Protein content of seminal vesicles from castrated, vehicle-treated CD-1 mice [1-279 of 559]

Adult male CD-1 mice that had been orchidectomized received daily subcutaneous injections of corn oil for five days, serving as controls in a study of estradiol action on the male reproductive tract. Seminal vesicles were removed a day after the last injection, cleared of fat and connective tissue, and digested whole. Without the testes, the androgen drive that keeps this gland large and secretory is lost, so the organ is regressed.

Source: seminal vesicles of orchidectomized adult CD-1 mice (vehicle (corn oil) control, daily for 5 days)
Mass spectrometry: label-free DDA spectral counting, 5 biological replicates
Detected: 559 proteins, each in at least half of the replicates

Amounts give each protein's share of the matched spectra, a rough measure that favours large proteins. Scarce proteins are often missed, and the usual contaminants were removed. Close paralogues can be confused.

Hspa5 (Endoplasmic reticulum chaperone BiP): 2.1%; Tf (Serotransferrin): 1.7%; Tpm1 (Tropomyosin alpha-1 chain): 1.5%; Calr (Calreticulin): 1.5%; Pdia3 (Protein disulfide-isomerase A3): 1.3%; Actb (Actin, cytoplasmic 1): 1.2%; Hspa8 (Heat shock cognate 71 kDa protein): 1.2%; P4hb (Protein disulfide-isomerase): 1.1%; Pdia4 (Protein disulfide-isomerase A4): 1.1%; Des (Desmin): 0.99%; Ezr (Ezrin): 0.99%; Vim (Vimentin): 0.96%; Ces1d (Carboxylesterase 1D): 0.9%; Nucb2 (Nucleobindin-2): 0.87%; Hsp90b1 (Endoplasmin): 0.86%; Krt8 (Keratin, type II cytoskeletal 8): 0.79%; Lmna (Prelamin-A/C): 0.73%; Tpm2 (Tropomyosin beta chain): 0.73%; Col6a3 (Collagen alpha-3(VI) chain): 0.7%; Prdx6 (Peroxiredoxin-6): 0.69%.
Tagln (Transgelin): 0.69%; Pkm (Pyruvate kinase PKM): 0.68%; Krt18 (Keratin, type I cytoskeletal 18): 0.66%; Atp5f1b (ATP synthase F(1) complex catalytic subunit beta, mitochondrial): 0.64%; Ppia (Peptidyl-prolyl cis-trans isomerase A): 0.64%; Gstm1 (Glutathione S-transferase Mu 1): 0.6%; Cald1 (Caldesmon 1): 0.59%; Prdx1 (Peroxiredoxin-1): 0.59%; Clu (Clusterin): 0.58%; C3 (Complement C3): 0.58%; Anxa5 (Annexin A5): 0.57%; Gsn (Gelsolin): 0.56%; Hspa1a (Heat shock 70 kDa protein 1A): 0.55%; Hpx (Hemopexin): 0.55%; Pgk1 (Phosphoglycerate kinase 1): 0.55%; Sod1 (Superoxide dismutase [Cu-Zn]): 0.54%; Aldoa (Fructose-bisphosphate aldolase A): 0.53%; Mdh2 (Malate dehydrogenase, mitochondrial): 0.52%; Acta2 (Actin, aortic smooth muscle): 0.5%; Dcn (Decorin): 0.5%.
Nid1 (Nidogen-1): 0.49%; Hbbt1 (Beta-globin): 0.47%; Vcp (Transitional endoplasmic reticulum ATPase): 0.47%; Actn1 (Alpha-actinin-1): 0.47%; Eno1 (Alpha-enolase): 0.46%; Hyou1 (Hypoxia up-regulated protein 1): 0.44%; Myl6 (Myosin light polypeptide 6): 0.44%; Idh1 (Isocitrate dehydrogenase [NADP] cytoplasmic): 0.43%; Sord (Sorbitol dehydrogenase): 0.42%; Tkt (Transketolase): 0.42%; Hsp90ab1 (Heat shock protein HSP 90-beta): 0.4%; Erp44 (Endoplasmic reticulum resident protein 44): 0.4%; Apoa1 (Apolipoprotein A-I): 0.4%; Taldo1 (Transaldolase): 0.39%; Lgals3bp (Galectin-3-binding protein): 0.39%; Prkcsh (Glucosidase 2 subunit beta): 0.39%; Hnrnpa2b1 (Heterogeneous nuclear ribonucleoproteins A2/B1): 0.39%; H1-2 (Histone H1.2): 0.39%; Tpi1 (Triosephosphate isomerase): 0.38%; Lmnb1 (Lamin-B1): 0.38%.
Hmgb1 (High mobility group protein B1): 0.38%; Tpm3-rs7 (Tropomyosin 3, related sequence 7): 0.38%; Gapdh (Glyceraldehyde-3-phosphate dehydrogenase): 0.37%; Gc (Vitamin D-binding protein): 0.37%; Ahnak (AHNAK nucleoprotein): 0.36%; Krt19 (Keratin, type I cytoskeletal 19): 0.36%; Pdia6 (Protein disulfide-isomerase A6): 0.35%; Pebp1 (Phosphatidylethanolamine-binding protein 1): 0.35%; Akr1b1 (Aldo-keto reductase family 1 member B1): 0.34%; Ahsg (Alpha-2-HS-glycoprotein): 0.33%; Hnrnpk (Heterogeneous nuclear ribonucleoprotein K): 0.33%; Gstp1 (Glutathione S-transferase P 1): 0.33%; Eef1a1 (Elongation factor 1-alpha 1): 0.32%; Ckb (Creatine kinase B-type): 0.32%; Manf (Mesencephalic astrocyte-derived neurotrophic factor): 0.32%; Fbln5 (Fibulin-5): 0.32%; Txndc5 (Thioredoxin domain-containing protein 5): 0.32%; Cnpy2 (Protein canopy homolog 2): 0.31%; Gstm2 (Glutathione S-transferase Mu 2): 0.31%; Mdh1 (Malate dehydrogenase, cytoplasmic): 0.31%.
Myl9 (Myosin regulatory light polypeptide 9): 0.31%; Rcn1 (Reticulocalbin-1): 0.31%; Mylk (Myosin light chain kinase, smooth muscle): 0.31%; Lap3 (Cytosol aminopeptidase): 0.3%; Ppib (Peptidyl-prolyl cis-trans isomerase B): 0.29%; Lum (Lumican): 0.29%; Nme2 (Nucleoside diphosphate kinase B): 0.29%; Tln1 (Talin-1): 0.29%; Cnn1 (Calponin-1): 0.28%; Uba1 (Ubiquitin-like modifier-activating enzyme 1): 0.28%; Actn4 (Alpha-actinin-4): 0.28%; Park7 (Parkinson disease protein 7 homolog): 0.28%; Hspa9 (Stress-70 protein, mitochondrial): 0.28%; Prdx5 (Peroxiredoxin-5, mitochondrial): 0.28%; Anxa2 (Annexin A2): 0.28%; Ywhaz (14-3-3 protein zeta/delta): 0.27%; Grn (Progranulin): 0.27%; Cavin1 (Caveolae-associated protein 1): 0.26%; Dcxr (L-xylulose reductase): 0.26%; Pzp (Pregnancy zone protein): 0.26%.
H2bc4 (Histone H2B type 1-C/E/G): 0.26%; Eef2 (Elongation factor 2): 0.25%; S100a10 (Protein S100-A10): 0.25%; Ncl (Nucleolin): 0.25%; Ca2 (Carbonic anhydrase 2): 0.25%; Psap (Prosaposin): 0.25%; Gm6793 (Heterogeneous nuclear ribonucleoprotein A3): 0.25%; Tubb4b (Tubulin beta-4B chain): 0.24%; Dpysl2 (Dihydropyrimidinase-related protein 2): 0.24%; Hba-a1 (Alpha globin 1): 0.24%; Got2 (Aspartate aminotransferase, mitochondrial): 0.24%; Pgam1 (Phosphoglycerate mutase 1): 0.24%; Calm1 (Calmodulin-1): 0.24%; Hspd1 (60 kDa heat shock protein, mitochondrial): 0.23%; Calu (Calumenin): 0.23%; Ftl1 (Ferritin light chain 1): 0.23%; Ywhag (14-3-3 protein gamma): 0.23%; Ctsb (Cathepsin B): 0.23%; Efemp1 (EGF-containing fibulin-like extracellular matrix protein 1): 0.23%; Eif5a (Eukaryotic translation initiation factor 5A-1): 0.23%.
Erp29 (Endoplasmic reticulum resident protein 29): 0.22%; Eef1d (Elongation factor 1-delta): 0.22%; Tagln2 (Transgelin-2): 0.22%; Lcp1 (Plastin-2): 0.21%; Acat1 (Acetyl-CoA acetyltransferase, mitochondrial): 0.21%; Q91V76 (Ester hydrolase C11orf54 homolog): 0.21%; Prelp (Prolargin): 0.21%; Lrpap1 (Alpha-2-macroglobulin receptor-associated protein): 0.21%; Ces1f (Carboxylesterase 1F): 0.21%; Sptbn1 (Spectrin beta chain, non-erythrocytic 1): 0.21%; Dbi (Acyl-CoA-binding protein): 0.21%; Psma5 (Proteasome subunit alpha type-5): 0.21%; Fbln1 (Fibulin-1): 0.21%; H2ac4 (Histone H2A type 1-B): 0.2%; Tuba1b (Tubulin alpha-1B chain): 0.2%; A1bg (Alpha-1B-glycoprotein): 0.2%; Ldha (L-lactate dehydrogenase A chain): 0.2%; Apoa4 (Apolipoprotein A-IV): 0.2%; Aldh7a1 (Alpha-aminoadipic semialdehyde dehydrogenase): 0.2%; Gpi (Glucose-6-phosphate isomerase): 0.2%.
Arhgdia (Rho GDP-dissociation inhibitor 1): 0.2%; Vcl (Vinculin): 0.2%; Atp5f1a (ATP synthase F(1) complex subunit alpha, mitochondrial): 0.19%; Creld2 (Protein disulfide isomerase Creld2): 0.19%; Cp (Ceruloplasmin): 0.19%; Rpsa (Small ribosomal subunit protein uS2): 0.19%; Fkbp2 (Peptidyl-prolyl cis-trans isomerase FKBP2): 0.18%; Ywhae (14-3-3 protein epsilon): 0.18%; Aldh2 (Aldehyde dehydrogenase, mitochondrial): 0.18%; Txn (Thioredoxin): 0.18%; Ctsd (Cathepsin D): 0.18%; Kng1 (Kininogen-1): 0.18%; Ogn (Mimecan): 0.18%; Gdi2 (Rab GDP dissociation inhibitor beta): 0.18%; Rplp2 (Large ribosomal subunit protein P2): 0.18%; Srsf1 (Serine/arginine-rich splicing factor 1): 0.18%; Hspe1 (10 kDa heat shock protein, mitochondrial): 0.18%; Myh11 (Myosin-11): 0.18%; Ca3 (Carbonic anhydrase 3): 0.18%; Inmt (Indolethylamine N-methyltransferase): 0.18%.
Pnp (Purine nucleoside phosphorylase): 0.18%; Ces1c (Carboxylesterase 1C): 0.17%; Npm1 (Nucleophosmin): 0.17%; Ddah2 (Putative hydrolase DDAH2): 0.17%; Ptma (Prothymosin alpha): 0.17%; Ppp2ca (Serine/threonine-protein phosphatase 2A catalytic subunit alpha isoform): 0.17%; Serpina3k (Serine protease inhibitor A3K): 0.17%; Rps12 (Small ribosomal subunit protein eS12): 0.17%; Hspa4 (Heat shock 70 kDa protein 4): 0.17%; Pfn1 (Profilin-1): 0.17%; Ppa1 (Inorganic pyrophosphatase): 0.17%; S100a11 (Protein S100-A11): 0.17%; St13 (Hsc70-interacting protein): 0.17%; Sh3bgrl (Adapter Sh3bgrl): 0.16%; Prdx3 (Thioredoxin-dependent peroxide reductase, mitochondrial): 0.16%; Qsox1 (Sulfhydryl oxidase 1): 0.16%; Fabp4 (Fatty acid-binding protein, adipocyte): 0.16%; Glo1 (Lactoylglutathione lyase): 0.16%; Pate6 (Prostate and testis expressed 6): 0.16%; Fth1 (Ferritin heavy chain): 0.16%.
Ahcy (Adenosylhomocysteinase): 0.15%; Hdgf (Hepatoma-derived growth factor): 0.15%; Akr1a1 (Aldo-keto reductase family 1 member A1): 0.15%; Cbx3 (Chromobox protein homolog 3): 0.15%; Csrp1 (Cysteine and glycine-rich protein 1): 0.15%; Pgm5 (Phosphoglucomutase-like protein 5): 0.15%; Eef1g (Elongation factor 1-gamma): 0.15%; Cygb (Cytoglobin): 0.14%; Rab2a (Ras-related protein Rab-2A): 0.14%; Rab1a (Ras-related protein Rab-1A): 0.14%; Hp (Haptoglobin): 0.14%; Hnrnpu (Heterogeneous nuclear ribonucleoprotein U): 0.14%; Nans (N-acetylneuraminate-9-phosphate synthase): 0.14%; Hnrnpab (Heterogeneous nuclear ribonucleoprotein A/B): 0.14%; Sptan1 (Spectrin alpha chain, non-erythrocytic 1): 0.14%; Pdhb (Pyruvate dehydrogenase E1 component subunit beta, mitochondrial): 0.14%; Tpm4 (Tropomyosin alpha-4 chain): 0.14%; Cstb (Cystatin-B): 0.14%; Tpt1 (Translationally-controlled tumor protein): 0.14%; Cox5a (Cytochrome c oxidase subunit 5A, mitochondrial): 0.14%.
Glod4 (Glyoxalase domain-containing protein 4): 0.14%; Atp5pf (ATP synthase peripheral stalk subunit F6, mitochondrial): 0.13%; Cfl1 (Cofilin-1): 0.13%; Atox1 (Copper transport protein ATOX1): 0.13%; Npc2 (NPC intracellular cholesterol transporter 2): 0.13%; Lgals1 (Galectin-1): 0.13%; Psmb4 (Proteasome subunit beta type-4): 0.13%; Cap1 (Adenylyl cyclase-associated protein 1): 0.13%; Pgp (Glycerol-3-phosphate phosphatase): 0.13%; Ganab (Neutral alpha-glucosidase AB): 0.13%; Hsp90aa1 (Heat shock protein HSP 90-alpha): 0.13%; Psma6 (Proteasome subunit alpha type-6): 0.13%; Cndp2 (Cytosolic non-specific dipeptidase): 0.13%; Cdh1 (Cadherin-1): 0.12%; Sri (Sorcin): 0.12%; Mydgf (Myeloid-derived growth factor): 0.12%; Dpt (Dermatopontin): 0.12%; Eef1b (Elongation factor 1-beta): 0.12%; Rab14 (Ras-related protein Rab-14): 0.12%; Rsu1 (Ras suppressor protein 1): 0.12%.
Plg (Plasminogen): 0.12%; Hnrnph1 (Heterogeneous nuclear ribonucleoprotein H): 0.12%; Arcn1 (Coatomer subunit delta): 0.12%; Rpl12 (Large ribosomal subunit protein uL11): 0.12%; Aco2 (Aconitate hydratase, mitochondrial): 0.12%; Mug1 (Murinoglobulin-1): 0.12%; Nsfl1c (NSFL1 cofactor p47): 0.12%; Rbbp4 (Histone-binding protein RBBP4): 0.12%; Clta (Clathrin light chain A): 0.12%; Mtpn (Myotrophin): 0.12%; B2m (Beta-2-microglobulin): 0.12%; Psma1 (Proteasome subunit alpha type-1): 0.12%; Dpysl3 (Dihydropyrimidinase-related protein 3): 0.12%; Man2b1 (Lysosomal alpha-mannosidase): 0.12%; Uqcrc1 (Cytochrome b-c1 complex subunit 1, mitochondrial): 0.11%; Atp5pd (ATP synthase peripheral stalk subunit d, mitochondrial): 0.11%; Ptges3 (Prostaglandin E synthase 3): 0.11%; Got1 (Aspartate aminotransferase, cytoplasmic): 0.11%; Bcam (Basal cell adhesion molecule): 0.11%; Ctsh (Pro-cathepsin H): 0.11%.
Rack1 (Small ribosomal subunit protein RACK1): 0.11%; Vat1 (Synaptic vesicle membrane protein VAT-1 homolog): 0.11%; Serpina1b (Alpha-1-antitrypsin 1-2): 0.11%; Lmnb2 (Lamin-B2): 0.11%; Ptms (Parathymosin): 0.11%; Pcbp1 (Poly(rC)-binding protein 1): 0.11%; Rbp1 (Retinol-binding protein 1): 0.1%; Ivd (Isovaleryl-CoA dehydrogenase, mitochondrial): 0.1%; Set (Protein SET): 0.1%; Spr (Sepiapterin reductase): 0.1%; Rrbp1 (Ribosome-binding protein 1): 0.1%; Clic1 (Chloride intracellular channel protein 1): 0.1%; Anp32a (Acidic leucine-rich nuclear phosphoprotein 32 family member A): 0.1%; Myl12a (Myosin, light chain 12A, regulatory, non-sarcomeric): 0.1%; Ndufv2 (NADH dehydrogenase [ubiquinone] flavoprotein 2, mitochondrial): 0.1%; Crk (Adapter molecule crk): 0.098%; Tmpo (Lamina-associated polypeptide 2, isoforms alpha/zeta): 0.098%; Anxa3 (Annexin A3): 0.098%; Rnpep (Aminopeptidase B): 0.097%; Pdcd6 (Programmed cell death protein 6): 0.097%.
Selenbp1 (Methanethiol oxidase): 0.097%; Impa1 (Inositol monophosphatase 1): 0.096%; Ces1e (Carboxylesterase 1E): 0.096%; Anxa1 (Annexin A1): 0.096%; Ehd2 (EH domain-containing protein 2): 0.094%; Gpx3 (Glutathione peroxidase 3): 0.094%; Ctsl (Procathepsin L): 0.093%; Nap1l1 (Nucleosome assembly protein 1-like 1): 0.093%; Srsf7 (Serine/arginine-rich splicing factor 7): 0.093%; Dstn (Destrin): 0.093%; Hnrnpc (Heterogeneous nuclear ribonucleoproteins C1/C2): 0.092%; Anxa6 (Annexin A6): 0.09%; Pgls (6-phosphogluconolactonase): 0.089%; Ighg2b (Immunoglobulin heavy constant gamma 2B): 0.088%; Ppp1r12b (Protein phosphatase 1 regulatory subunit 12B): 0.087%; S100a6 (Protein S100-A6): 0.087%; Rbm3 (RNA-binding protein 3): 0.087%; Psmb6 (Proteasome subunit beta type-6): 0.087%; Tpd52 (Tumor protein D52): 0.086%.

Endoplasmic reticulum chaperones and folding enzymes (BiP, calreticulin, endoplasmin and several protein disulfide-isomerases) rank near the top, consistent with the gland's secretory epithelium. Desmin, tropomyosins, transgelin, caldesmon and smooth muscle actin come from the muscular wall of the gland. Albumin, serotransferrin, hemopexin and beta-globin reflect blood and interstitial fluid held in the dissected tissue, and albumin and serotransferrin outrank the gland's own proteins. The values are each protein's percentage share of the total spectra, not absolute amounts.